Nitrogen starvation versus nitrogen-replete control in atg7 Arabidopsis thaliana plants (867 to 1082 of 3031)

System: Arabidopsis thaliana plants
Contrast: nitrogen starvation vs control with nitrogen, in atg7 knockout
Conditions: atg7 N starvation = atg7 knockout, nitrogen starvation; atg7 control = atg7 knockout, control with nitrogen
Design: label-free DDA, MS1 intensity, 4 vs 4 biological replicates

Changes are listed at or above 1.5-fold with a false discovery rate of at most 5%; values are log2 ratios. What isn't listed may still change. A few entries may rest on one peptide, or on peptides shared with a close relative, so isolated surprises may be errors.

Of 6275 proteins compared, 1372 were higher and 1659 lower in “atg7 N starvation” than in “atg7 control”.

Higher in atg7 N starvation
gene	accession	protein	log2 fold change	replicates agreeing
UGT72B1	Q9M156	UDP-glycosyltransferase 72B1	+1.7	4/4
RABG3E	Q9XI98	Ras-related protein RABG3e	+1.7	4/4
At2g32030	AT2G32030	Acyl-CoA N-acyltransferases (NAT) superfamily protein	+1.7	4/4
BCB	Q07488	Blue copper protein	+1.7	4/4
CIP1	F4JZY1	COP1-interactive protein 1	+1.7	4/4
CCD8	Q8VY26	Carotenoid cleavage dioxygenase 8, chloroplastic	+1.7	4/4
VAMP721	Q9ZTW3	Vesicle-associated membrane protein 721	+1.7	4/4
EDS1	Q9SU72	Protein EDS1	+1.7	4/4
DCP2	Q8GW31	mRNA-decapping enzyme subunit 2	+1.7	4/4
DHNAT1	Q9SX65	1,4-dihydroxy-2-naphthoyl-CoA thioesterase 1	+1.7	4/4
2ODDC23.1	Q84MB6	Homoarginine-6-hydroxylase 2-ODD-C23.1	+1.7	4/4
UGT73C1	Q9ZQ99	UDP-glycosyltransferase 73C1	+1.7	4/4
At5g16730	Q9LFE4	WEB family protein At5g16730, chloroplastic	+1.7	4/4
At5g11500	AT5G11500	NFACT RNA-binding domain-containing protein	+1.7	4/4
CM2	Q9S7H4	Chorismate mutase 2	+1.7	4/4
DSS1(I)	Q9XIR8	Protein DELETION OF SUV3 SUPPRESSOR 1(I)	+1.6	4/4
CXE2	Q9SX78	Probable carboxylesterase 2	+1.6	4/4
SOT12	P52839	Cytosolic sulfotransferase 12	+1.6	4/4
CDKF-1	O80345	Cyclin-dependent kinase F-1	+1.6	4/4
UGT73C5	Q9ZQ94	UDP-glycosyltransferase 73C5	+1.6	4/4
EDR2	F4JSE7	Protein ENHANCED DISEASE RESISTANCE 2	+1.6	4/4
CDC48D	Q9SCN8	Cell division control protein 48 homolog D	+1.6	4/4
ABCG6	Q9FNB5	ABC transporter G family member 6	+1.6	4/4
At1g48210	AT1G48210	Protein kinase superfamily protein	+1.6	4/4
BAHD1	Q9FI40	BAHD acyltransferase At5g47980	+1.6	4/4
PYD3	Q8H183	Beta-ureidopropionase	+1.6	4/4
OPR2	Q8GYB8	12-oxophytodienoate reductase 2	+1.6	4/4
AT1G70490.2	AT1G70490.2		+1.6	4/4
ILL1	P54969	IAA-amino acid hydrolase ILR1-like 1	+1.6	4/4
At1g76460	AT1G76460	AT1G76460 protein	+1.6	4/4
TOR1	Q9T041	Microtubule-associated protein TORTIFOLIA1	+1.6	4/4
HAB1	Q9CAJ0	Protein phosphatase 2C 16	+1.6	4/4
LOG8	Q84MC2	Cytokinin riboside 5'-monophosphate phosphoribohydrolase LOG8	+1.6	4/4
FLOT1	Q501E6	Flotillin-like protein 1	+1.6	4/4
PFD2	Q9LJ98	Prefoldin subunit 2	+1.6	4/4
MNS1	Q9C512	Mannosyl-oligosaccharide 1,2-alpha-mannosidase MNS1	+1.6	4/4
IGMT2	Q9LPU7	Indole glucosinolate O-methyltransferase 2	+1.6	4/4
GA2	Q9SAK2	Ent-kaur-16-ene synthase, chloroplastic	+1.6	4/4
At1g55265	AT1G55265	Uncharacterized protein	+1.6	4/4
At1g44820	AT1G44820	At1g44820	+1.6	4/4
AIG2LD	A8MRP2	AIG2-like protein D	+1.6	4/4
BGAL3	Q9SCV9	Beta-galactosidase 3	+1.6	4/4
At1g08050	AT1G08050	T6D22.13	+1.6	4/4
PER51	Q9SZE7	Peroxidase 51	+1.6	4/4
LTPG5	Q9LJ86	Non-specific lipid transfer protein GPI-anchored 5	+1.6	4/4
CCR1	Q9S9N9	Cinnamoyl-CoA reductase 1	+1.6	4/4
UGT72E3	O81498	UDP-glycosyltransferase 72E3	+1.6	4/4
At3g15980	Q8L828	Coatomer subunit beta'-3	+1.6	4/4
At1g27030	AT1G27030	2-oxoadipate dioxygenase/decarboxylase	+1.6	4/4
At2g16790	Q9SLE0	Gluconokinase	+1.6	4/4
At5g64250	AT5G64250	Uncharacterized protein	+1.6	4/4
CCOAOMT1	O49499	Caffeoyl-CoA O-methyltransferase 1	+1.6	4/4
SDHAF2	Q9FI44	Succinate dehydrogenase assembly factor 2, mitochondrial	+1.6	4/4
GH3.17	Q9FZ87	Indole-3-acetic acid-amido synthetase GH3.17	+1.6	4/4
AT5G40510.2	AT5G40510.2		+1.6	4/4
MES7	O80472	Methylesterase 7	+1.6	4/4
UGT85A1	Q9SK82	UDP-glycosyltransferase 85A1	+1.5	4/4
At1g22280	Q9LME4	Probable protein phosphatase 2C 9	+1.5	4/4
GPP1	F4JTE7	(DL)-glycerol-3-phosphatase 1, mitochondrial	+1.5	4/4
PCR2	Q9LQU4	Protein PLANT CADMIUM RESISTANCE 2	+1.5	4/4
At3g51350	AT3G51350	Eukaryotic aspartyl protease family protein	+1.5	4/4
ABCC3	Q9LK64	ABC transporter C family member 3	+1.5	4/4
At1g71170	Q9C991	Probable 3-hydroxyisobutyrate dehydrogenase-like 2, mitochondrial	+1.5	4/4
At5g10730	AT5G10730	NAD(P)-binding domain-containing protein	+1.5	4/4
BGLU23	Q9SR37	Beta-glucosidase 23	+1.5	4/4
SCPL51	Q67Y83	Serine carboxypeptidase-like 51	+1.5	4/4
At3g50520	Q9SCS3	Phosphoglycerate mutase-like protein 4	+1.5	4/4
AT3G25830.1	AT3G25830.1	terpene synthase-like sequence-1,8-cineole	+1.5	4/4
At1g44770	AT1G44770	At1g44770	+1.5	4/4
At2g25950	AT2G25950	PITH domain protein (DUF1000)	+1.5	4/4
NPSN11	Q944A9	Novel plant SNARE 11	+1.5	4/4
MIK2	Q8VZG8	MDIS1-interacting receptor like kinase 2	+1.5	4/4
ABCG11	Q8RXN0	ABC transporter G family member 11	+1.5	4/4
At4g13180	AT4G13180	Uncharacterized protein	+1.5	4/4
PERK1	Q9LV48	Proline-rich receptor-like protein kinase PERK1	+1.5	4/4
At2g38710	Q9ZVJ2	Uncharacterized protein At2g38710	+1.5	4/4
CLAMT	O23234	Carlactonoate CLA methyltransferase	+1.5	4/4
At2g23540	O80470	GDSL esterase/lipase At2g23540	+1.5	4/4
GSTF6	P42760	Glutathione S-transferase F6	+1.5	4/4
At5g19050	AT5G19050	Uncharacterized protein	+1.5	4/4
WAT1	Q94AP3	Protein WALLS ARE THIN 1	+1.5	4/4
UGT79B9	Q9FN28	UDP-glycosyltransferase 79B9	+1.5	4/4
At5g08160	AT5G08160	serine/threonine protein kinase 3	+1.5	4/4
AIG2A	P54121	Protein AIG2 A	+1.5	4/4
At4g36750	O23207	Probable NAD(P)H dehydrogenase (quinone) FQR1-like 2	+1.5	4/4
At1g23440	AT1G23440	(thale cress) hypothetical protein	+1.5	4/4
XTH24	P24806	Xyloglucan endotransglucosylase/hydrolase protein 24	+1.5	4/4
At5g01670	AT5G01670	At5g01670	+1.5	4/4
URE	Q9SR52	Urease	+1.5	4/4
DEK2	Q84JB7	DEK domain-containing chromatin-associated protein 2	+1.5	4/4
ATG8H	Q8S925	Autophagy-related protein 8h	+1.5	4/4
MO2	O81816	Monooxygenase 2	+1.5	4/4
PMAT1	Q940Z5	Phenolic glucoside malonyltransferase 1	+1.5	4/4
At1g61080	AT1G61080	Hydroxyproline-rich glycoprotein family protein	+1.4	4/4
FLS5	Q9FFQ4	Probable flavonol synthase 5	+1.4	4/4
AT5G47860.1	AT5G47860.1		+1.4	4/4
PP16-1	Q9M2T2	16 kDa phloem protein 1	+1.4	4/4
UGT79B8	O81010	UDP-glycosyltransferase 79B8	+1.4	4/4
RPL13AD	Q9FKC0	Large ribosomal subunit protein uL13w	+1.4	4/4
HMGS	P54873	Hydroxymethylglutaryl-CoA synthase	+1.4	4/4
TAAC	Q9M024	Thylakoid ADP,ATP carrier protein, chloroplastic	+1.4	3/3
MRSA2	Q9LY15	Peptide methionine sulfoxide reductase A2	+1.4	4/4
ERDJ3B	Q9LZK5	DnaJ protein ERDJ3B	+1.4	4/4
At4g13550	AT4G13550	HEAT INDUCIBLE LIPASE1	+1.4	4/4
At5g17000	AT5G17000	2-alkenal reductase [NAD(P)(+)]	+1.4	4/4
At1g09480	AT1G09480	NAD(P)-binding Rossmann-fold superfamily protein	+1.4	4/4
PRR1	Q9FVQ6	Pinoresinol reductase 1	+1.4	4/4
BET11	Q9M2J9	Bet1-like SNARE 1-1	+1.4	4/4

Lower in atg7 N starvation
gene	accession	name	log2 fold change	replicates agreeing
At5g26280	AT5G26280	AT5g26280/T19G15_130	-2.4	4/4
TIP2-1	Q41951	Aquaporin TIP2-1	-2.4	4/4
PME25	Q94CB1	Probable pectinesterase/pectinesterase inhibitor 25	-2.4	2/2
HEME2	O22886	Uroporphyrinogen decarboxylase 2, chloroplastic	-2.4	4/4
CHLM	Q9SW18	Magnesium protoporphyrin IX methyltransferase, chloroplastic	-2.4	4/4
ARP3	Q9SAF1	Actin-related protein 3	-2.4	4/4
RPS10	Q9LK61	Small ribosomal subunit protein uS10c	-2.4	4/4
ASK10	Q9LSX8	SKP1-like protein 10	-2.4	4/4
At3g28270	Q9LHD9	UPF0496 protein At3g28270	-2.4	4/4
At1g24610	AT1G24610	(thale cress) hypothetical protein	-2.4	4/4
RH20	Q9C718	DEAD-box ATP-dependent RNA helicase 20	-2.4	4/4
atpE	P09468	ATP synthase epsilon chain, chloroplastic	-2.4	4/4
FMT	F4J5S1	Clustered mitochondria protein	-2.4	4/4
AT4G22010.1	AT4G22010.1	SKU5 similar 4	-2.4	4/4
AT3G61820.1	AT3G61820.1		-2.4	4/4
At1g80640	Q0V7T5	Probable receptor-like protein kinase At1g80640	-2.4	3/3
PIFI	Q9LVZ5	Protein POST-ILLUMINATION CHLOROPHYLL FLUORESCENCE INCREASE, chloroplastic	-2.4	3/3
At5g39590	AT5G39590	oxidation resistance 5	-2.4	4/4
RPS6	Q8VY91	Small ribosomal subunit protein bS6c	-2.4	4/4
RPL27	Q9FLN4	Large ribosomal subunit protein bL27c	-2.4	4/4
GRXC5	Q8GWS0	Glutaredoxin-C5, chloroplastic	-2.4	2/2
DDR4	F4IDY7	DDT domain-containing protein DDR4	-2.4	4/4
At3g59480	Q9M1B9	Probable fructokinase-4	-2.4	4/4
At3g15450	AT3G15450	Aluminum induced protein with YGL and LRDR motifs	-2.4	4/4
At1g24010	P0C0B1	Uncharacterized protein At1g24010	-2.4	4/4
AT5G26260.1	AT5G26260.1		-2.4	4/4
HEMC	Q43316	Porphobilinogen deaminase, chloroplastic	-2.4	4/4
At1g52315	AT1G52315	Regulator of Vps4 activity in the MVB pathway protein	-2.3	4/4
PRFB1	Q9LVY0	Peptide chain release factor PrfB1, chloroplastic	-2.3	4/4
At1g49975	AT1G49975	AT1G49975 protein	-2.3	3/3
PER57	Q43729	Peroxidase 57	-2.3	4/4
IPMS2	Q9C550	2-isopropylmalate synthase 2, chloroplastic	-2.3	4/4
CHR17	F4JY24	ISWI chromatin-remodeling complex ATPase CHR17	-2.3	4/4
At5g06660	AT5G06660	Calcium load-activated calcium channel	-2.3	4/4
At3g16670	AT3G16670	AT3g16670/MGL6_12	-2.3	4/4
At3g26560	Q38953	Probable pre-mRNA-splicing factor ATP-dependent RNA helicase DEAH5	-2.3	4/4
ICR3	Q9LSS5	Interactor of constitutive active ROPs 3	-2.3	4/4
rps15	P56805	Small ribosomal subunit protein uS15c	-2.3	4/4
RPL6	O23049	Large ribosomal subunit protein uL6c	-2.3	4/4
SSL9	Q9M1J6	Protein STRICTOSIDINE SYNTHASE-LIKE 9	-2.3	3/3
rps18	P56807	Small ribosomal subunit protein bS18c	-2.3	4/4
PLA1	F4HX15	Phospholipase A I	-2.3	4/4
AT3G14610.1	AT3G14610.1	cytochrome P450, family 72, subfamily A, polypeptide 7	-2.3	4/4
FHY1	Q84VZ1	Flavin mononucleotide hydrolase 1, chloroplatic	-2.3	4/4
AIR3	Q9ZSP5	Subtilisin-like protease SBT5.3	-2.3	4/4
FLN2	F4I0K2	Fructokinase-like 2, chloroplastic	-2.3	4/4
At5g06220	AT5G06220	Uncharacterized protein At5g06220	-2.3	4/4
At5g12940	AT5G12940	Leucine-rich repeat-containing N-terminal plant-type domain-containing protein	-2.3	4/4
PSRP5	Q9LER7	Large ribosomal subunit protein cL37	-2.3	4/4
At4g39970	Q680K2	Haloacid dehalogenase-like hydrolase domain-containing protein At4g39970	-2.3	4/4
ANN3	Q9SE45	Annexin D3	-2.3	4/4
RAF1.2	Q9SR19	Rubisco accumulation factor 1.2, chloroplastic	-2.3	4/4
At3g07460	AT3G07460	Transmembrane protein	-2.3	4/4
CFBP1	P25851	Fructose-1,6-bisphosphatase 1, chloroplastic	-2.3	4/4
At3g62120	Q9M1R2	Proline--tRNA ligase, cytoplasmic	-2.3	4/4
RBM25	Q8VY15	RNA-binding motif protein 25	-2.3	4/4
HCF244	O65502	Protein HIGH CHLOROPHYLL FLUORESCENCE PHENOTYPE 244, chloroplastic	-2.3	4/4
CHX6b	P0CG16	Cation/H(+) antiporter 6B	-2.3	2/2
At2g25670	AT2G25670	(thale cress) hypothetical protein	-2.3	4/4
BGAL8	Q9SCV4	Beta-galactosidase 8	-2.3	4/4
RPL4	O50061	Large ribosomal subunit protein uL4c	-2.3	4/4
At3g09250	AT3G09250	Nuclear transport factor 2 (NTF2) family protein	-2.3	4/4
RH53	Q9LUW5	DEAD-box ATP-dependent RNA helicase 53, mitochondrial	-2.3	4/4
At3g48250	Q9STK5	Pentatricopeptide repeat-containing protein At3g48250, chloroplastic	-2.3	2/2
HIRD11	Q9SLJ2	Dehydrin HIRD11	-2.2	4/4
AT2S3	P15459	2S seed storage protein 3	-2.2	4/4
At4g12600	AT4G12600	Ribosomal protein L7Ae/L30e/S12e/Gadd45 family protein	-2.2	4/4
TAF6	Q9MAU3	Transcription initiation factor TFIID subunit 6	-2.2	2/2
CML27	Q9LE22	Probable calcium-binding protein CML27	-2.2	4/4
At5g01390	AT5G01390	J domain-containing protein	-2.2	2/2
THRRS	O04630	Threonine--tRNA ligase, mitochondrial 1	-2.2	4/4
At4g29670	Q8LCT3	Thioredoxin-like 2-2, chloroplastic	-2.2	4/4
GYRA	Q9CAF6	DNA gyrase subunit A, chloroplastic/mitochondrial	-2.2	4/4
At5g51880	AT5G51880	Fe2OG dioxygenase domain-containing protein	-2.2	4/4
NAA15	Q8VZM1	N-terminal acetyltransferase A complex auxiliary subunit NAA15	-2.2	4/4
SWA1	O82266	Protein SLOW WALKER 1	-2.2	4/4
PRP4	Q9T0I5	Proline-rich protein 4	-2.2	4/4
PSRP2	Q8VYM4	Small ribosomal subunit protein cS22	-2.2	4/4
At3g49601	AT3G49601	Pre-mRNA-splicing factor	-2.2	3/3
HMGB1	O49595	High mobility group B protein 1	-2.2	4/4
CP29B	Q9ZUU4	RNA-binding protein CP29B, chloroplastic	-2.2	4/4
PRMT3	Q0WVD6	Probable protein arginine N-methyltransferase 3	-2.2	3/3
DGAT2	Q9ASU1	Diacylglycerol O-acyltransferase 2	-2.2	4/4
RPL21	P51412	Large ribosomal subunit protein bL21c	-2.2	4/4
TFIIS	Q9ZVH8	Transcription elongation factor TFIIS	-2.2	4/4
LTP5	Q9XFS7	Non-specific lipid-transfer protein 5	-2.2	4/4
At2g28720	Q9SI96	Histone H2B.3	-2.2	4/4
RPL11	Q9MAP3	Large ribosomal subunit protein uL11c	-2.2	4/4
TL17	P81760	Thylakoid lumenal 17.4 kDa protein, chloroplastic	-2.2	4/4
RAF1.1	Q9LKR8	Rubisco accumulation factor 1.1, chloroplastic	-2.2	4/4
RPS20	Q9ASV6	Small ribosomal subunit protein bS20c	-2.2	4/4
UROS	O48721	Uroporphyrinogen-III synthase, chloroplastic	-2.2	4/4
LFNR1	Q9FKW6	Ferredoxin--NADP reductase, leaf isozyme 1, chloroplastic	-2.2	4/4
SIS3	Q8GYT9	E3 ubiquitin-protein ligase SIS3	-2.2	4/4
FKBP19	Q9LYR5	Peptidyl-prolyl cis-trans isomerase FKBP19, chloroplastic	-2.2	4/4
PHOT1	O48963	Phototropin-1	-2.2	4/4
At1g43560	Q8L7S9	Thioredoxin Y2, chloroplastic	-2.2	4/4
At4g32130	Q8VY97	ER membrane protein complex subunit 7 homolog	-2.2	4/4
TIC110	Q8LPR9	Protein TIC110, chloroplastic	-2.2	4/4
RPL13	Q9SYL9	Large ribosomal subunit protein uL13c	-2.2	4/4
At1g33040	Q8LGC6	Nascent polypeptide-associated complex subunit alpha-like protein 5	-2.2	4/4
HTD1	Q9ZUN8	Protein HEAT STRESS TOLERANT DWD 1	-2.2	4/4
PRL1	Q42384	Protein pleiotropic regulatory locus 1	-2.1	4/4
At1g33270	AT1G33270	Patatin	-2.1	2/2
GASA14	Q9LFR3	Gibberellin-regulated protein 14	-2.1	4/4
RH6	Q94BV4	DEAD-box ATP-dependent RNA helicase 6	-2.1	4/4
rpl16	P56793	Large ribosomal subunit protein uL16c	-2.1	4/4
At1g66130	AT1G66130	NAD(P)-binding Rossmann-fold superfamily protein	-2.1	4/4